**Sus scrofa CHCHD2 Coiled-coil-helix-coiled-coil-helix domain containing 2**

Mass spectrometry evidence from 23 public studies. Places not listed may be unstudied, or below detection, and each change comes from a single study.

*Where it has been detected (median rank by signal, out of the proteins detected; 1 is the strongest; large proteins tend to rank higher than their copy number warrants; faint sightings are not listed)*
• skeletal muscle [rank 180 of 780 (1 study)]
• liver [rank 650 of 5600 (1 study)]
• distal colon [rank 720 of 3200 (1 study)]
• lung [rank 720 of 2800 (2 studies, 600 to 840)]
• granulosa cells [rank 940 of 4300 (1 study)]
• skeletal muscle [rank 830 of 3000 (1 study)]
• heart left ventricle [rank 740 of 2400 (2 studies, 640 to 850)]
• heart [rank 870 of 2400 (1 study)]
• longissimus dorsi muscle [rank 1300 of 5100 (1 study)]
• pancreas [rank 1500 of 6500 (2 studies, 1000 to 1900)]
• airway leukocytes [rank 1000 of 2400 (1 study)]
• glomerulus [rank 890 of 1400 (1 study)]
• lung lower lobe [rank 1800 of 3200 (1 study)]
• lung upper lobe [rank 1800 of 2900 (1 study)]
• jejunum [rank 1900 of 3500 (1 study)]
• lung [rank 2200 of 4200 (2 studies, 1200 to 3300)]
• peripheral blood mononuclear cells [rank 1900 of 2800 (1 study)]
• cecum [rank 2500 of 3500 (1 study)]
• cerebral cortex [rank 2800 of 4600 (1 study)]
• pancreatic ductal organoids [rank 3900 of 8300 (1 study)]
• anterior pituitary cells [rank 3800 of 6400 (1 study)]
• pituitary gland [rank 4200 of 6400 (1 study)]

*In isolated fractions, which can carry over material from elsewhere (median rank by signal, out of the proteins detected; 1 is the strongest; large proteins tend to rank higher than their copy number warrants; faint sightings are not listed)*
• heart, extracellular matrix [rank 120 of 530 (1 study)]